**Aedes aegypti 23687839 (CCHC-type domain-containing protein)**

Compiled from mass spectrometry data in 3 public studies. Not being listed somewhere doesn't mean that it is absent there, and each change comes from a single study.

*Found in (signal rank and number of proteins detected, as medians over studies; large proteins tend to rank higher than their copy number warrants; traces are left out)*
- Aag-2 cells [rank 28 of 1400 (1 study)]
- Aag-2 cells (Aedes aegypti with Chikungunya virus) [rank 29 of 1300 (1 study)]
- midgut [rank 260 of 2900 (1 study)]
- testis (Aedes aegypti with Wolbachia pipientis) [rank 880 of 2400 (1 study)]

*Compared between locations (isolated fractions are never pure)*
- Aedes aegypti; early embryo vs testis: 7.1x lower (n=3)